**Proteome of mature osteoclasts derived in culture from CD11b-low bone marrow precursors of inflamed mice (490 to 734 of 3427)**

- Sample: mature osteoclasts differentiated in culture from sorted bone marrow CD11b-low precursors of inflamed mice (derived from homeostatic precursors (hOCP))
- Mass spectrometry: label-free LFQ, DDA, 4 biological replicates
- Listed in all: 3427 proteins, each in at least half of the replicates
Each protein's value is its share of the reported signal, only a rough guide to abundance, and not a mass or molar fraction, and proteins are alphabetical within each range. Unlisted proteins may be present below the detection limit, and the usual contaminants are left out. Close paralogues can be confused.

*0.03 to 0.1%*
Calpain-2 catalytic subunit (Capn2) [O08529]; F-actin-capping protein subunit alpha-1 (Capza1) [P47753]; ATP-dependent RNA helicase DHX15 (Dhx15) [O35286]; Dihydrolipoyllysine-residue acetyltransferase component of pyruvate dehydrogenase complex, mitochondrial (Dlat) [Q8BMF4]; Dihydropyrimidinase-related protein 2 (Dpysl2) [O08553]; Heme oxygenase 2 (Hmox2) [O70252]; Gamma-interferon-inducible lysosomal thiol reductase (Ifi30) [Q9ESY9]; Lysozyme C-2 (Lyz2) [P08905]; C-1-tetrahydrofolate synthase, cytoplasmic (Mthfd1) [Q922D8]; 26S proteasome regulatory subunit 4 (Psmc1) [P62192]; Splicing factor 3B subunit 1 (Sf3b1) [Q99NB9]; Splicing factor 3B subunit 3 (Sf3b3) [Q921M3]; Superoxide dismutase [Mn], mitochondrial (Sod2) [P09671]; UDP-glucose:glycoprotein glucosyltransferase 1 (Uggt1) [Q6P5E4].

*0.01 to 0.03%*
ATP-binding cassette sub-family E member 1 (Abce1) [P61222]; Long-chain specific acyl-CoA dehydrogenase, mitochondrial (Acadl) [P51174]; Medium-chain specific acyl-CoA dehydrogenase, mitochondrial (Acadm) [P45952]; Very long-chain specific acyl-CoA dehydrogenase, mitochondrial (Acadvl) [P50544]; ATP-citrate synthase (Acly) [Q91V92]; Long-chain-fatty-acid--CoA ligase 1 (Acsl1) [P41216]; Alpha-centractin (Actr1a) [P61164]; Adenylosuccinate synthetase isozyme 1 (Adss1) [P28650]; Adenosylhomocysteinase (Ahcy) [P50247]; Activator of 90 kDa heat shock protein ATPase homolog 1 (Ahsa1) [Q8BK64]; Apoptosis-inducing factor 1, mitochondrial (Aifm1) [Q9Z0X1]; Aminoacyl tRNA synthase complex-interacting multifunctional protein 1 (Aimp1) [P31230]; Delta-1-pyrroline-5-carboxylate synthase (Aldh18a1) [Q9Z110]; 4-trimethylaminobutyraldehyde dehydrogenase (Aldh9a1) [Q9JLJ2]; THO complex subunit 4 (Alyref/Alyref2) [O08583]; Annexin A7 (Anxa7) [Q07076]; AP-2 complex subunit beta (Ap2b1) [Q9DBG3]; Apolipoprotein B receptor (Apobr) [Q8VBT6]; Adenine phosphoribosyltransferase (Aprt) [P08030].
Rho guanine nucleotide exchange factor 2 (Arhgef2) [Q60875]; Acid ceramidase (Asah1) [Q9WV54]; Asparagine synthetase [glutamine-hydrolyzing] (Asns) [Q61024]; ATP synthase F(1) complex subunit delta, mitochondrial (Atp5f1d) [Q9D3D9]; ATP synthase F(1) complex subunit epsilon, mitochondrial (Atp5f1e) [P56382]; ATP synthase F(0) complex subunit f, mitochondrial (Atp5mf) [P56135]; ATP synthase F(0) complex subunit g, mitochondrial (Atp5mg) [Q9CPQ8]; ATP synthase peripheral stalk subunit F6, mitochondrial (Atp5pf) [P97450]; V-type proton ATPase subunit d 1 (Atp6v0d1) [P51863]; Brain acid soluble protein 1 (Basp1) [Q91XV3]; Branched-chain-amino-acid aminotransferase, mitochondrial (Bcat2) [O35855]; D-beta-hydroxybutyrate dehydrogenase, mitochondrial (Bdh1) [Q80XN0]; Flavin reductase (NADPH) (Blvrb) [Q923D2]; Multifunctional protein CAD (Cad) [B2RQC6]; Macrosialin (Cd68) [P31996]; Hsp90 co-chaperone Cdc37 (Cdc37) [Q61081]; Protein CDV3 (Cdv3) [Q4VAA2]; MICOS complex subunit Mic19 (Chchd3) [Q9CRB9]; Clustered mitochondria protein homolog (Cluh) [Q5SW19].
UMP-CMP kinase (Cmpk1) [Q9DBP5]; CCHC-type zinc finger nucleic acid binding protein (Cnbp) [P53996]; Coatomer subunit beta (Copb1) [Q9JIF7]; Coronin-1B (Coro1b) [Q9WUM3]; Coactosin-like protein (Cotl1) [Q9CQI6]; Cytochrome c oxidase subunit 6A1, mitochondrial (Cox6a1) [P43024]; Cytochrome b5 type B (Cyb5b) [Q9CQX2]; NADH-cytochrome b5 reductase 3 (Cyb5r3) [Q9DCN2]; Cytochrome P450 2S1 (Cyp2s1) [Q9DBX6]; CYFIP-related Rac1 interactor B (Cyrib) [Q921M7]; Drebrin-like protein (Dbnl) [Q62418]; DNA damage-binding protein 1 (Ddb1) [Q3U1J4]; Dolichyl-diphosphooligosaccharide--protein glycosyltransferase 48 kDa subunit (Ddost) [O54734]; D-dopachrome decarboxylase (Ddt) [O35215]; Spliceosome RNA helicase Ddx39b (Ddx39b) [Q9Z1N5]; DnaJ homolog subfamily A member 1 (Dnaja1) [P63037]; Dipeptidyl peptidase 3 (Dpp3) [Q99KK7]; Cytoplasmic dynein 1 light intermediate chain 1 (Dync1li1) [Q8R1Q8]; Early endosome antigen 1 (Eea1) [Q8BL66].
Elongation factor 1-beta (Eef1b) [O70251]; 116 kDa U5 small nuclear ribonucleoprotein component (Eftud2) [O08810]; EH domain-containing protein 4 (Ehd4) [Q9EQP2]; Eukaryotic translation initiation factor 2A (Eif2a) [Q8BJW6]; Eukaryotic translation initiation factor 3 subunit E (Eif3e) [P60229]; Eukaryotic translation initiation factor 3 subunit L (Eif3l) [Q8QZY1]; Eukaryotic initiation factor 4A-III (Eif4a3) [Q91VC3]; Eukaryotic translation initiation factor 4H (Eif4h) [Q9WUK2]; Eukaryotic translation initiation factor 6 (Eif6) [O55135]; Enhancer of rudimentary homolog (Erh) [P84089]; Endoplasmic reticulum resident protein 44 (Erp44) [Q9D1Q6]; Electron transfer flavoprotein-ubiquinone oxidoreductase, mitochondrial (Etfdh) [Q921G7]; Fatty acid-binding protein 5 (Fabp5) [Q05816]; Constitutive coactivator of PPAR-gamma-like protein 1 (FAM120A) [Q6A0A9]; Phenylalanine--tRNA ligase alpha subunit (Farsa) [Q8C0C7]; Phenylalanine--tRNA ligase beta subunit (Farsb) [Q9WUA2]; Peptidyl-prolyl cis-trans isomerase FKBP1A (Fkbp1a) [P26883]; Filamin-B (Flnb) [Q80X90]; Far upstream element-binding protein 1 (Fubp1) [Q91WJ8].
Stalled ribosome sensor GCN1 (Gcn1) [E9PVA8]; Glutamine--fructose-6-phosphate aminotransferase [isomerizing] 1 (Gfpt1) [P47856]; Golgi apparatus protein 1 (Glg1) [Q61543]; Ganglioside GM2 activator (Gm2a) [Q60648]; GEM-interacting protein (Gmip) [Q6PGG2]; Guanine nucleotide-binding protein G(I)/G(S)/G(T) subunit beta-2 (Gnb2) [P62880]; N-acetylglucosamine-6-sulfatase (Gns) [Q8BFR4]; GrpE protein homolog 1, mitochondrial (Grpel1) [Q99LP6]; Eukaryotic peptide chain release factor GTP-binding subunit ERF3A (Gspt1) [Q8R050]; Glutathione reductase, mitochondrial (Gsr) [P47791]; Glutathione S-transferase omega-1 (Gsto1) [O09131]; Histone H2A.V (H2az2/H2az1) [Q3THW5]; Hydroxyacylglutathione hydrolase, mitochondrial (Hagh) [Q99KB8]; Hepatoma-derived growth factor (Hdgf) [P51859]; Vigilin (Hdlbp) [Q8VDJ3]; Heterogeneous nuclear ribonucleoprotein A0 (Hnrnpa0) [Q9CX86]; Heterogeneous nuclear ribonucleoprotein U-like protein 2 (Hnrnpul2) [Q00PI9]; 3-hydroxyacyl-CoA dehydrogenase type-2 (Hsd17b10) [O08756]; Very-long-chain 3-oxoacyl-CoA reductase (Hsd17b12) [O70503].
Isocitrate dehydrogenase [NADP] cytoplasmic (Idh1) [O88844]; Inosine-5'-monophosphate dehydrogenase 2 (Impdh2) [P24547]; Integrin alpha-M (Itgam) [P05555]; Integrin beta-1 (Itgb1) [P09055]; Integrin beta-3 (Itgb3) [O54890]; Lysine--tRNA ligase (Kars1) [Q99MN1]; Kelch repeat and BTB domain-containing protein 11 (Kbtbd11) [Q8BNW9]; Kinase D-interacting substrate of 220 kDa (Kidins220) [E9Q9B7]; Kinesin-1 heavy chain (Kif5b) [Q61768]; Kinectin (Ktn1) [Q61595]; Cytosol aminopeptidase (Lap3) [Q9CPY7]; L-lactate dehydrogenase B chain (Ldhb) [P16125]; Mitochondrial proton/calcium exchanger protein (Letm1) [Q9Z2I0]; Protein ERGIC-53 (Lman1) [Q9D0F3]; Vesicular integral-membrane protein VIP36 (Lman2) [Q9DBH5]; Lon protease homolog, mitochondrial (Lonp1) [Q8CGK3]; Leucine-rich repeat flightless-interacting protein 1 (Lrrfip1) [Q3UZ39]; Microtubule-associated protein RP/EB family member 1 (Mapre1) [Q61166]; Methionine--tRNA ligase, cytoplasmic (Mars1) [Q68FL6].
Macrophage migration inhibitory factor (Mif) [P34884]; Large ribosomal subunit protein bL12m (Mrpl12) [Q9DB15]; Metallothionein-3 (Mt3) [P28184]; Protein LYRIC (Mtdh) [Q80WJ7]; Myosin, light chain 12A, regulatory, non-sarcomeric (Myl12a) [Q6ZWQ9]; Unconventional myosin-Ic (Myo1c) [Q9WTI7]; Unconventional myosin-Ig (Myo1g) [Q5SUA5]; Nascent polypeptide-associated complex subunit alpha, muscle-specific form (Naca) [P70670]; Alpha-N-acetylglucosaminidase (Naglu) [O88325]; Nucleosome assembly protein 1-like 4 (Nap1l4) [Q78ZA7]; Nck-associated protein 1-like (Nckap1l) [Q8K1X4]; NADH dehydrogenase [ubiquinone] 1 alpha subcomplex subunit 10, mitochondrial (Ndufa10) [Q99LC3]; NADH dehydrogenase [ubiquinone] 1 alpha subcomplex subunit 8 (Ndufa8) [Q9DCJ5]; NADH dehydrogenase [ubiquinone] 1 alpha subcomplex subunit 9, mitochondrial (Ndufa9) [Q9DC69]; NADH dehydrogenase [ubiquinone] 1 beta subcomplex subunit 10 (Ndufb10) [Q9DCS9]; NADH dehydrogenase [ubiquinone] iron-sulfur protein 2, mitochondrial (Ndufs2) [Q91WD5]; NADH dehydrogenase [ubiquinone] iron-sulfur protein 3, mitochondrial (Ndufs3) [Q9DCT2]; Nucleoside diphosphate kinase A (Nme1) [P15532]; Nucleolar and coiled-body phosphoprotein 1 (Nolc1) [E9Q5C9].
Nucleolar protein 58 (Nop58) [Q6DFW4]; Vesicle-fusing ATPase (Nsf) [P46460]; NSFL1 cofactor p47 (Nsfl1c) [Q9CZ44]; Nucleobindin-1 (Nucb1) [Q02819]; Nuclear migration protein nudC (Nudc) [O35685]; Bifunctional phosphoribosylaminoimidazole carboxylase/phosphoribosylaminoimidazole succinocarboxamide synthetase (Paics) [Q9DCL9]; Proliferating cell nuclear antigen (Pcna) [P17918]; Xaa-Pro dipeptidase (Pepd) [Q11136]; ATP-dependent 6-phosphofructokinase, platelet type (Pfkp) [Q9WUA3]; 6-phosphogluconolactonase (Pgls) [Q9CQ60]; Phosphatidylinositol transfer protein alpha isoform (Pitpna) [P53810]; Pleckstrin homology domain-containing family O member 2 (Plekho2) [Q8K124]; Purine nucleoside phosphorylase (Pnp) [P23492]; Inorganic pyrophosphatase (Ppa1) [Q9D819]; Serine/threonine-protein phosphatase 2A catalytic subunit alpha isoform (Ppp2ca) [P63330]; Peroxiredoxin-5, mitochondrial (Prdx5) [P99029]; Peroxiredoxin-6 (Prdx6) [O08709]; Glucosidase 2 subunit beta (Prkcsh) [O08795]; Proteasome subunit alpha type-2 (Psma2) [P49722].
Proteasome subunit alpha type-5 (Psma5) [Q9Z2U1]; Proteasome subunit beta type-1 (Psmb1) [O09061]; Proteasome subunit beta type-2 (Psmb2) [Q9R1P3]; Proteasome subunit beta type-4 (Psmb4) [P99026]; 26S proteasome non-ATPase regulatory subunit 11 (Psmd11) [Q8BG32]; 26S proteasome non-ATPase regulatory subunit 12 (Psmd12) [Q9D8W5]; 26S proteasome non-ATPase regulatory subunit 6 (Psmd6) [Q99JI4]; 26S proteasome non-ATPase regulatory subunit 7 (Psmd7) [P26516]; Proline-serine-threonine phosphatase-interacting protein 1 (Pstpip1) [P97814]; Polypyrimidine tract-binding protein 3 (Ptbp3) [Q8BHD7]; Tyrosine-protein phosphatase non-receptor type 12 (Ptpn12) [P35831]; Receptor-type tyrosine-protein phosphatase C (Ptprc) [P06800]; Ras-related protein Rab-10 (Rab10) [P61027]; Ras-related protein Rab-11B (Rab11b/Rab11a) [P46638]; Ras-related protein Rab-2A (Rab2a) [P53994]; Ras-related C3 botulinum toxin substrate 1 (Rac1/Rac3) [P63001]; RNA-binding protein Raly (Raly) [Q64012]; Arginine--tRNA ligase, cytoplasmic (Rars1) [Q9D0I9]; Histone-binding protein RBBP7 (Rbbp7) [Q60973].
Radixin (Rdx) [P26043]; Receptor expression-enhancing protein 5 (Reep5) [Q60870]; Rho-related GTP-binding protein RhoG (Rhog) [P84096]; E3 ubiquitin-protein ligase RNF213 (Rnf213) [E9Q555]; Large ribosomal subunit protein eL33 (Rpl35a) [O55142]; Large ribosomal subunit protein uL6 (Rpl9) [P51410]; Small ribosomal subunit protein eS24 (Rps24) [P62849]; Small ribosomal subunit protein eS28 (Rps28) [P62858]; Ribosomal L1 domain-containing protein 1 (Rsl1d1) [Q8BVY0]; RNA-splicing ligase RtcB homolog (Rtcb) [Q99LF4]; Phosphatidylinositol-3-phosphatase SAC1 (Sacm1l) [Q9EP69]; Serine--tRNA ligase, cytoplasmic (Sars1) [P26638]; Protein transport protein Sec23B (Sec23b) [Q9D662]; Protein transport protein Sec31A (Sec31a) [Q3UPL0]; Protein transport protein Sec61 subunit beta (Sec61b) [Q9CQS8]; Protein SET (Set) [Q9EQU5]; Splicing factor 3A subunit 1 (Sf3a1) [Q8K4Z5]; Splicing factor 3B subunit 2 (Sf3b2) [Q3UJB0]; Adapter Sh3bgrl (Sh3bgrl) [Q9JJU8].
Mitochondrial 2-oxoglutarate/malate carrier protein (Slc25a11) [Q9CR62]; ADP/ATP translocase 1 (Slc25a4) [P48962]; Synaptosomal-associated protein 23 (Snap23) [O09044]; U5 small nuclear ribonucleoprotein 200 kDa helicase (Snrnp200) [Q6P4T2]; U1 small nuclear ribonucleoprotein 70 kDa (Snrnp70) [Q62376]; Small nuclear ribonucleoprotein Sm D2 (Snrpd2) [P62317]; Small nuclear ribonucleoprotein Sm D3 (Snrpd3) [P62320]; Sorting nexin-2 (Snx2) [Q9CWK8]; Sorting nexin-3 (Snx3) [O70492]; Signal peptidase complex subunit 2 (Spcs2) [Q9CYN2]; Proto-oncogene tyrosine-protein kinase Src (Src) [P05480]; Signal recognition particle subunit SRP68 (Srp68) [Q8BMA6]; Serine/arginine-rich splicing factor 1 (Srsf1) [Q6PDM2]; Serine/arginine-rich splicing factor 6 (Srsf6) [Q3TWW8]; Serine/arginine-rich splicing factor 7 (Srsf7) [Q8BL97]; Succinate--CoA ligase [ADP/GDP-forming] subunit alpha, mitochondrial (Suclg1) [Q9WUM5]; SUN domain-containing protein 2 (Sun2) [Q8BJS4]; Switch-associated protein 70 (Swap70) [Q6A028]; Threonine--tRNA ligase 1, cytoplasmic (Tars1) [Q9D0R2].
Thyroid hormone receptor-associated protein 3 (Thrap3) [Q569Z6]; Lamina-associated polypeptide 2, isoforms alpha/zeta (Tmpo) [Q61033]; Tropomyosin alpha-1 chain (Tpm1) [P58771]; Tripeptidyl-peptidase 2 (Tpp2) [Q64514]; Translationally-controlled tumor protein (Tpt1) [P63028]; Tubulin alpha-1C chain (Tuba1c) [P68373]; Thioredoxin-like protein 1 (Txnl1) [Q8CDN6]; Thioredoxin reductase 1, cytoplasmic (Txnrd1) [Q9JMH6]; Splicing factor U2AF 65 kDa subunit (U2af2) [P26369]; Ubiquitin-conjugating enzyme E2 L3 (Ube2l3) [P68037]; Ubiquitin-conjugating enzyme E2 N (Ube2n) [P61089]; Cytochrome b-c1 complex subunit 8 (Uqcrq) [Q9CQ69]; General vesicular transport factor p115 (Uso1) [Q9Z1Z0]; Ubiquitin carboxyl-terminal hydrolase 5 (Usp5) [P56399]; Vesicle-associated membrane protein 8 (Vamp8) [O70404]; Vasodilator-stimulated phosphoprotein (Vasp) [P70460]; Non-selective voltage-gated ion channel VDAC3 (Vdac3) [Q60931]; Vacuolar protein sorting-associated protein 35 (Vps35) [Q9EQH3]; Vacuolar protein sorting-associated protein 4A (Vps4a) [Q8VEJ9].
von Willebrand factor A domain-containing protein 8 (Vwa8) [Q8CC88]; Tryptophan--tRNA ligase, cytoplasmic (Wars1) [P32921]; 14-3-3 protein theta (Ywhaq) [P68254].